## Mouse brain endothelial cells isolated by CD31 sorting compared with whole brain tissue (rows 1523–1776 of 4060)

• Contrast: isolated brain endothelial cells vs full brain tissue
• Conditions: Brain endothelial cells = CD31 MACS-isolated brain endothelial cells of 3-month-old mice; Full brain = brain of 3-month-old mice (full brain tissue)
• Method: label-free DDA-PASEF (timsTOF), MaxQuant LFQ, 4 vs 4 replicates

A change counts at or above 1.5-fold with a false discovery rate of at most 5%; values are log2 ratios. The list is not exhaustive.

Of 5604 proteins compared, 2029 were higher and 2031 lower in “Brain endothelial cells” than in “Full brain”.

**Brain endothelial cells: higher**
• Cpt1a Carnitine O-palmitoyltransferase 1, liver isoform — +2.5
• Smc1a Structural maintenance of chromosomes protein 1A — +2.5
• Xab2 Pre-mRNA-splicing factor SYF1 — +2.5
• Pak4 Serine/threonine-protein kinase PAK 4 — +2.5
• Cr1l Complement component receptor 1-like protein — +2.5
• Slc30a7 Zinc transporter 7 — +2.5
• Pbxip1 Pre-B-cell leukemia transcription factor-interacting protein 1 — +2.5
• Hcls1 Hematopoietic lineage cell-specific protein — +2.5
• Ehd4 EH domain-containing protein 4 — +2.5
• Pds5a Sister chromatid cohesion protein PDS5 homolog A — +2.5
• Pdlim5 PDZ and LIM domain protein 5 — +2.5
• Rpia Ribose-5-phosphate isomerase — +2.5
• Ganc Neutral alpha-glucosidase C — +2.5
• Robo4 Roundabout homolog 4 — +2.5
• Gtf3c1 General transcription factor 3C polypeptide 1 — +2.5
• Hmga1 High mobility group protein HMG-I/HMG-Y — +2.5
• Pycard Apoptosis-associated speck-like protein containing a CARD — +2.5
• Ctbp2 C-terminal-binding protein 2 — +2.5
• Ddx41 Probable ATP-dependent RNA helicase DDX41 — +2.5
• F13a1 Coagulation factor XIII A chain — +2.5
• Ash2l Set1/Ash2 histone methyltransferase complex subunit ASH2 — +2.5
• Actbl2 Beta-actin-like protein 2 — +2.5
• Maoa Amine oxidase [flavin-containing] A — +2.5
• Mgst1 Microsomal glutathione S-transferase 1 — +2.5
• Gng11 Guanine nucleotide-binding protein G(I)/G(S)/G(O) subunit gamma-11 — +2.5
• Hnrnpc Heterogeneous nuclear ribonucleoproteins C1/C2 — +2.5
• Snrpb2 U2 small nuclear ribonucleoprotein B'' — +2.5
• Asph Aspartyl/asparaginyl beta-hydroxylase — +2.5
• Abhd14b Putative protein-lysine deacylase ABHD14B — +2.5
• Tmem209 Transmembrane protein 209 — +2.5
• Zcchc8 Zinc finger CCHC domain-containing protein 8 — +2.4
• Asah1 Acid ceramidase — +2.4
• Ptpn6 Tyrosine-protein phosphatase non-receptor type 6 — +2.4
• Ech1 Delta(3,5)-Delta(2,4)-dienoyl-CoA isomerase, mitochondrial — +2.4
• Lmcd1 LIM and cysteine-rich domains protein 1 — +2.4
• Calcrl Calcitonin gene-related peptide type 1 receptor — +2.4
• Heatr5a HEAT repeat-containing protein 5A — +2.4
• Itgam Integrin alpha-M — +2.4
• Rcc1 Regulator of chromosome condensation — +2.4
• Sec63 Translocation protein SEC63 homolog — +2.4
• Paf1 RNA polymerase II-associated factor 1 homolog — +2.4
• Ift20 Intraflagellar transport protein 20 homolog — +2.4
• Tm9sf1 Transmembrane 9 superfamily member 1 — +2.4
• Lemd2 LEM domain-containing protein 2 — +2.4
• Zc3h11a Zinc finger CCCH domain-containing protein 11A — +2.4
• S100a4 Protein S100-A4 — +2.4
• Ebna1bp2 Probable rRNA-processing protein EBP2 — +2.4
• Acaa2 3-ketoacyl-CoA thiolase, mitochondrial — +2.4
• Man2b1 Lysosomal alpha-mannosidase — +2.4
• Nup107 Nuclear pore complex protein Nup107 — +2.4
• Anxa11 Annexin A11 — +2.4
• Nmi N-myc-interactor — +2.4
• Clic4 Chloride intracellular channel protein 4 — +2.4
• Fnbp1l Formin-binding protein 1-like — +2.3
• Ddc Aromatic-L-amino-acid decarboxylase — +2.3
• Srsf6 Serine/arginine-rich splicing factor 6 — +2.3
• Tmpo Lamina-associated polypeptide 2, isoforms alpha/zeta — +2.3
• Mvp Major vault protein — +2.3
• Hp1bp3 Heterochromatin protein 1-binding protein 3 — +2.3
• Cggbp1 CGG triplet repeat-binding protein 1 — +2.3
• Nampt Nicotinamide phosphoribosyltransferase — +2.3
• Hmgn5 High mobility group nucleosome-binding domain-containing protein 5 — +2.3
• Arln Sarcoplasmic/endoplasmic reticulum calcium ATPase regulator ARLN — +2.3
• Snx9 Sorting nexin-9 — +2.3
• Creb1/Atf1 Cyclic AMP-responsive element-binding protein 1 — +2.3
• Ik Protein Red — +2.3
• Rbm22 Pre-mRNA-splicing factor RBM22 — +2.3
• Acin1 Apoptotic chromatin condensation inducer in the nucleus — +2.3
• Prpf38b Pre-mRNA-splicing factor 38B — +2.3
• Tmem245 Transmembrane protein 245 — +2.3
• Gtf3c3 General transcription factor IIIC, polypeptide 3 — +2.3
• Fermt2 Fermitin family homolog 2 — +2.3
• Tpk1 Thiamine pyrophosphokinase 1 — +2.3
• Rpl35a Large ribosomal subunit protein eL33 — +2.3
• Glmp Glycosylated lysosomal membrane protein — +2.3
• Snrpa U1 small nuclear ribonucleoprotein A — +2.3
• Tmed9 Transmembrane emp24 domain-containing protein 9 — +2.3
• Ostf1 Osteoclast-stimulating factor 1 — +2.3
• Cdk11b Cyclin-dependent kinase 11B — +2.3
• Man2b2 Epididymis-specific alpha-mannosidase — +2.3
• Prom1 Prominin-1 — +2.3
• Dnajc3 DnaJ homolog subfamily C member 3 — +2.3
• Ppib Peptidyl-prolyl cis-trans isomerase B — +2.3
• Cnpy2 Protein canopy homolog 2 — +2.3
• Pnkp Bifunctional polynucleotide phosphatase/kinase — +2.3
• Mcur1 Mitochondrial calcium uniporter regulator 1 — +2.3
• Ifi35 Interferon-induced 35 kDa protein homolog — +2.3
• Cyb5r3 NADH-cytochrome b5 reductase 3 — +2.3
• Nucb2 Nucleobindin-2 — +2.3
• Sympk Symplekin — +2.3
• Tut7 Terminal uridylyltransferase 7 — +2.2
• Naga Alpha-N-acetylgalactosaminidase — +2.2
• Atl3 Atlastin-3 — +2.2
• Ctbs Di-N-acetylchitobiase — +2.2
• Crip2 Cysteine-rich protein 2 — +2.2
• Rcsd1 CapZ-interacting protein — +2.2
• Mta2 Metastasis-associated protein MTA2 — +2.2
• Fubp3 Far upstream element (FUSE) binding protein 3 — +2.2
• Tmem43 Transmembrane protein 43 — +2.2
• Cers2 Ceramide synthase 2 — +2.2
• Dync2li1 Cytoplasmic dynein 2 light intermediate chain 1 — +2.2
• Tpp1 Tripeptidyl-peptidase 1 — +2.2
• Pdia4 Protein disulfide-isomerase A4 — +2.2
• Tm9sf3 Transmembrane 9 superfamily member 3 — +2.2
• Creld2 Protein disulfide isomerase Creld2 — +2.2
• Snx18 Sorting nexin-18 — +2.2
• Vasp Vasodilator-stimulated phosphoprotein — +2.2
• Prkd2 Serine/threonine-protein kinase D2 — +2.2
• Cnpy4 Protein canopy homolog 4 — +2.2
• Vat1 Synaptic vesicle membrane protein VAT-1 homolog — +2.2
• Rdx Radixin — +2.2
• Srsf10 Serine/arginine-rich splicing factor 10 — +2.2
• Dhx16 Pre-mRNA-splicing factor ATP-dependent RNA helicase DHX16 — +2.2
• Pnp Purine nucleoside phosphorylase — +2.2
• Znf512 Zinc finger protein 512 — +2.2
• Tpcn1 Two pore calcium channel protein 1 — +2.2
• Wdr18 WD repeat-containing protein 18 — +2.2
• Psme1 Proteasome activator complex subunit 1 — +2.2
• Mpp7 MAGUK p55 subfamily member 7 — +2.2
• Mcf2l Guanine nucleotide exchange factor DBS — +2.2
• Wls Protein wntless homolog — +2.2
• Nup58 Nucleoporin p58/p45 — +2.2
• Naglu Alpha-N-acetylglucosaminidase — +2.2
• Nup35 Nucleoporin NUP35 — +2.2
• Prpf40a Pre-mRNA-processing factor 40 homolog A — +2.2
• Myo1b Unconventional myosin-Ib — +2.2
• Pds5b Sister chromatid cohesion protein PDS5 homolog B — +2.2

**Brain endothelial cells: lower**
• Pdpk1 3-phosphoinositide-dependent protein kinase 1 — -3.0
• Hspa12a Heat shock 70 kDa protein 12A — -3.0
• Ccdc88a Girdin — -3.0
• Magi1 Membrane-associated guanylate kinase, WW and PDZ domain-containing protein 1 — -3.0
• Phactr1 Phosphatase and actin regulator 1 — -3.0
• Mapre3 Microtubule-associated protein RP/EB family member 3 — -3.0
• Arfip2 Arfaptin-2 — -3.0
• S100b Protein S100-B — -2.9
• Snx16 Sorting nexin-16 — -2.9
• Slc6a1 Sodium- and chloride-dependent GABA transporter 1 — -2.9
• Cntfr Ciliary neurotrophic factor receptor subunit alpha — -2.9
• Wdr41 WD repeat-containing protein 41 — -2.9
• Actn2 Alpha-actinin-2 — -2.9
• Raph1 Ras association (RalGDS/AF-6) and pleckstrin homology domains 1 — -2.9
• Padi2 Protein-arginine deiminase type-2 — -2.9
• Fasn Fatty acid synthase — -2.9
• Stxbp6 Syntaxin-binding protein 6 — -2.9
• Smyd5 Protein-lysine N-trimethyltransferase SMYD5 — -2.9
• Ywhag 14-3-3 protein gamma — -2.9
• Nt5dc3 5'-nucleotidase domain-containing protein 3 — -2.9
• Fbxo41 F-box only protein 41 — -2.9
• Rapgef4 Rap guanine nucleotide exchange factor 4 — -2.9
• Cspg4 Chondroitin sulfate proteoglycan 4 — -2.9
• Tspan2 Tetraspanin-2 — -2.9
• Ube2o (E3-independent) E2 ubiquitin-conjugating enzyme UBE2O — -2.9
• Atp6v1e1 V-type proton ATPase subunit E 1 — -2.8
• Sdsl Serine dehydratase-like — -2.8
• Rin1 Ras and Rab interactor 1 — -2.8
• Ndrg2 Protein NDRG2 — -2.8
• Homer3 Homer protein homolog 3 — -2.8
• Rap1gds1 Rap1 GTPase-GDP dissociation stimulator 1 — -2.8
• Btbd17 BTB/POZ domain-containing protein 17 — -2.8
• Clstn3 Calsyntenin-3 — -2.8
• Arhgap23 Rho GTPase-activating protein 23 — -2.8
• Cep170b Centrosomal protein of 170 kDa protein B — -2.8
• Kcnc1 Voltage-gated potassium channel KCNC1 — -2.7
• Dpp9 Dipeptidyl peptidase 9 — -2.7
• Aacs Acetoacetyl-CoA synthetase — -2.7
• Adissp Adipose-secreted signaling protein — -2.7
• Ehbp1 EH domain-binding protein 1 — -2.7
• Rab6b Ras-related protein Rab-6B — -2.7
• Pitpnm1 Membrane-associated phosphatidylinositol transfer protein 1 — -2.7
• Adcy9 Adenylate cyclase type 9 — -2.7
• Sec14l2 SEC14-like protein 2 — -2.7
• Atp6v0a1 V-type proton ATPase 116 kDa subunit a 1 — -2.7
• Ncald Neurocalcin-delta — -2.7
• Arhgap35 Rho GTPase-activating protein 35 — -2.7
• Cacna2d1 Voltage-dependent calcium channel subunit alpha-2/delta-1 — -2.7
• Ddhd1 Phospholipase DDHD1 — -2.7
• Akt3 RAC-gamma serine/threonine-protein kinase — -2.7
• Homer1 Homer protein homolog 1 — -2.7
• Ogfod1 Prolyl 3-hydroxylase OGFOD1 — -2.7
• Pick1 PRKCA-binding protein — -2.7
• Actl6b Actin-like protein 6B — -2.7
• Kcnd2 A-type voltage-gated potassium channel KCND2 — -2.7
• Hap1 Huntingtin-associated protein 1 — -2.7
• Atp2b1 Plasma membrane calcium-transporting ATPase 1 — -2.6
• Cc2d1a Coiled-coil and C2 domain-containing protein 1A — -2.6
• Ankrd34a Ankyrin repeat domain 34A — -2.6
• Nudt11/Nudt10 Diphosphoinositol polyphosphate phosphohydrolase 3-beta — -2.6
• Slc1a2 Excitatory amino acid transporter 2 — -2.6
• Atp6v1a V-type proton ATPase catalytic subunit A — -2.6
• Rnf14 E3 ubiquitin-protein ligase RNF14 — -2.6
• Cpt1c Palmitoyl thioesterase CPT1C — -2.6
• Vamp2 Vesicle-associated membrane protein 2 — -2.6
• Plcl2 Inactive phospholipase C-like protein 2 — -2.6
• Atp6v1d V-type proton ATPase subunit D — -2.6
• Rftn2 Raftlin-2 — -2.6
• Aak1 AP2-associated protein kinase 1 — -2.6
• Rasa3 Ras GTPase-activating protein 3 — -2.6
• Gdpgp1 GDP-D-glucose phosphorylase 1 — -2.6
• Gls Glutaminase kidney isoform, mitochondrial — -2.6
• Sez6l2 Seizure 6-like protein 2 — -2.6
• Atp6v1c1 V-type proton ATPase subunit C 1 — -2.6
• Pithd1 PITH domain-containing protein 1 — -2.6
• Setd7 Histone-lysine N-methyltransferase SETD7 — -2.6
• Rhob Rho-related GTP-binding protein RhoB — -2.6
• Prnp Major prion protein — -2.6
• Ampd2 AMP deaminase 2 — -2.5
• Lancl2 LanC-like protein 2 — -2.5
• Mapre2 Microtubule-associated protein RP/EB family member 2 — -2.5
• Efhd2 EF-hand domain-containing protein D2 — -2.5
• Ndrg3 Protein NDRG3 — -2.5
• Trim3 Tripartite motif-containing protein 3 — -2.5
• Araf Serine/threonine-protein kinase A-Raf — -2.5
• Ak1 Adenylate kinase isoenzyme 1 — -2.5
• Lin7a Protein lin-7 homolog A — -2.5
• Nipsnap1 Protein NipSnap homolog 1 — -2.5
• Dpysl2 Dihydropyrimidinase-related protein 2 — -2.5
• Fsd1 Fibronectin type III and SPRY domain-containing protein 1 — -2.5
• Dgkh Diacylglycerol kinase eta — -2.5
• Coq6 Ubiquinone biosynthesis monooxygenase COQ6, mitochondrial — -2.5
• Cacna2d3 Voltage-dependent calcium channel subunit alpha-2/delta-3 — -2.5
• Cops7b COP9 signalosome complex subunit 7b — -2.5
• Aldoa Fructose-bisphosphate aldolase A — -2.5
• Prxl2b Prostamide/prostaglandin F synthase — -2.5
• Snap47 Synaptosomal-associated protein 47 — -2.5
• Nt5m 5'(3')-deoxyribonucleotidase, mitochondrial — -2.5
• Mtmr1 Phosphatidylinositol-3-phosphate phosphatase MTMR1 — -2.5
• Sugp2 SURP and G-patch domain-containing protein 2 — -2.5
• Ranbp6 Ran-binding protein 6 — -2.5
• Q9D9H8 Mitochondrial protein C2orf69 homolog — -2.5
• Tenm2 Teneurin-2 — -2.5
• Braf Serine/threonine-protein kinase B-raf — -2.5
• Nmral1 NmrA-like family domain-containing protein 1 — -2.5
• Ttpal Alpha-tocopherol transfer protein-like — -2.5
• Fxyd6 FXYD domain-containing ion transport regulator 6 — -2.5
• Glul Glutamine synthetase — -2.5
• Lrsam1 E3 ubiquitin-protein ligase LRSAM1 — -2.5
• Atp6v0c V-type proton ATPase 16 kDa proteolipid subunit c — -2.5
• Dlg3 Disks large homolog 3 — -2.5
• Rnf126 E3 ubiquitin-protein ligase RNF126 — -2.5
• Marcks Myristoylated alanine-rich C-kinase substrate — -2.4
• D430041D05Rik RIKEN cDNA D430041D05 gene — -2.4
• Mapk8ip3 C-Jun-amino-terminal kinase-interacting protein 3 — -2.4
• Slc39a10 Zinc transporter ZIP10 — -2.4
• Dtd1 D-aminoacyl-tRNA deacylase 1 — -2.4
• Nme1 Nucleoside diphosphate kinase A — -2.4
• Gphn Gephyrin — -2.4
• Me3 NADP-dependent malic enzyme, mitochondrial — -2.4
• Mb21d2 Nucleotidyltransferase MB21D2 — -2.4
• Fabp5 Fatty acid-binding protein 5 — -2.4
• Clcn4 H(+)/Cl(-) exchange transporter 4 — -2.4
• Atp6v1f V-type proton ATPase subunit F — -2.4
• Dmxl1 DmX-like protein 1 — -2.4
• Grin2b Glutamate receptor ionotropic, NMDA 2B — -2.4
• Mblac2 Acyl-coenzyme A thioesterase MBLAC2 — -2.4